HEXD Hexosaminidase D in Homo sapiens

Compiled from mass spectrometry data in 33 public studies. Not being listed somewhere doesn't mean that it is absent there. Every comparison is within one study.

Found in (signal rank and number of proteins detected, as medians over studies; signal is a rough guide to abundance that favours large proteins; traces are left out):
  iPSC-derived endothelial cells; #3000 of 6700 (1 study)
  mammary xenograft tumor (Homo sapiens with Mus musculus); #3500 of 8100 (1 study)
  HUVEC; #3100 of 6000 (1 study)
  Ramos cells; #2900 of 4500 (1 study)
  cervical squamous cell carcinoma cells; #3900 of 6300 (1 study)
  urothelial cells; #4600 of 7500 (1 study)
  renal proximal tubular epithelial cells (Homo sapiens with BK polyomavirus); #4600 of 7500 (1 study)
  urothelial cells (Homo sapiens with BK polyomavirus); #4600 of 7500 (1 study)
  renal proximal tubular epithelial cells; #4700 of 7500 (1 study)
  breast tumor; #4500 of 6700 (1 study)
  HaCaT cells (Homo sapiens with Human alphaherpesvirus 1); #4600 of 6600 (1 study)
  LM2 cells; #4900 of 7400 (1 study)
  iPSC-derived neuronal cells; #5100 of 7600 (1 study)
  U2OS cells; #5700 of 8700 (1 study)
  Merkel cell carcinoma xenograft tumor (Homo sapiens with Mus musculus); #6300 of 11000 (1 study)
  OCI-Ly1 cells; #5500 of 7900 (1 study)
  HEK293 cells; #5900 of 8700 (1 study)
  MDA-MB-231 cells; #6500 of 9400 (1 study)
  MDA-MB-468 cells; #7500 of 11000 (1 study)

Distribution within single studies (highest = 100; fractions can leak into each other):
  MCF7 cells 100, HCC70 cells 67, LCC2 cells 62, HCC1937 cells 53, down to BT-549 cells 40
  MDA-MB-231 cells 100, HCC2157 cells 82, HCC1599 cells 79, MDA-MB-453 cells 73, down to BT-549 cells 43
  MOLT-14 cells 100, Kasumi-10 cells 75, MOLT-13 cells 70, ALL-PO cells 66, down to MOLT-16 cells 20

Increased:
  IFN-beta deltaS13 10x vs mock [human A549 lung epithelial cells carrying an ISG15-promoter Renilla reporter (AIR cells)]: 2.4× (n=3)
  ancestral SARS-CoV-2 (3 days) vs UV-inactivated ancestral virus [human Calu-3 lung adenocarcinoma cells]: 1.4× (n=3)
  ancestral SARS-CoV-2 (3 days) vs not infected [human Calu-3 lung adenocarcinoma cells]: 1.3× (n=3)
  ancestral SARS-CoV-2 (7 days) vs not infected [human Calu-3 lung adenocarcinoma cells]: 1.3× (n=3)
  alpha variant SARS-CoV-2 (7 days) vs not infected [human Calu-3 lung adenocarcinoma cells]: 1.3× (n=3)
  embryoid body differentiation vs undifferentiated stem cells [embryoid bodies differentiated from human H9 embryonic stem cells vs human H9 embryonic stem cells]: 1.4× (n=3)
  day 1 vs day 0 of neuronal differentiation [H9 human embryonic stem cells differentiating into induced neurons by NGN2 induction]: 1.5× (n=2)
  day 2 vs day 0 of neuronal differentiation [H9 human embryonic stem cells differentiating into induced neurons by NGN2 induction]: 1.6× (n=2)
  day 4 vs day 0 of neuronal differentiation [H9 human embryonic stem cells differentiating into induced neurons by NGN2 induction]: 1.5× (n=2)
  day 6 vs day 0 of neuronal differentiation [H9 human embryonic stem cells differentiating into induced neurons by NGN2 induction]: 1.6× (n=2); this study has 3 more such comparisons
  day 15 of differentiation vs day 0, wild type [human LUHMES cells differentiated towards neurons in culture]: quantified only in WT day 15 (n=3)
  sotorasib (5 days) vs DMSO [human pancreatic ductal adenocarcinoma cells]: 2× (n=3)
  10 µM TBBPA vs DMSO (8 days) [in vitro differentiated human SGBS adipocytes]: 1.5× (n=4)
  differentiation for 10 days vs undifferentiated, wild type [human SH-SY5Y neuroblastoma cells]: 1.8× (n=3)
  MPP8 knockout vs non-targeting control [human SK-N-BE2 neuroblastoma cells expressing Cas9]: quantified only in MPP8 knockout (n=3)
  2% DMSO vs N2B27 medium without DMSO [human naive pluripotent stem cells differentiated in 2D culture toward trophectoderm]: 1.5×

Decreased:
  EBV infection (2 days) vs uninfected [primary B cells isolated from human peripheral blood and cultured]: 1.4× (n=3)
  CB093 (24 h) vs DMSO [human HCT-116 colon cancer cells]: quantified only in DMSO (n=4)
  chronic heat stress 39 °C for 1 day vs 37 °C, Hsp90α knockout [human HEK293T cells]: 1.5× (n=3)
  chronic heat stress 39 °C for 4 days vs 37 °C, Hsp90α knockout [human HEK293T cells]: 1.6× (n=3)
  long-term estrogen deprivation vs parental regular medium [human MCF7 breast cancer cells]: 1.9× (n=3)

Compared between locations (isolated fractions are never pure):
  nucleus vs cytosol, resting cells [Homo sapiens CD4+ T cells]: 2.8× lower (n=3)
  membrane/organelle fraction vs cytosol, resting cells [Homo sapiens CD4+ T cells]: 3.2× lower (n=3)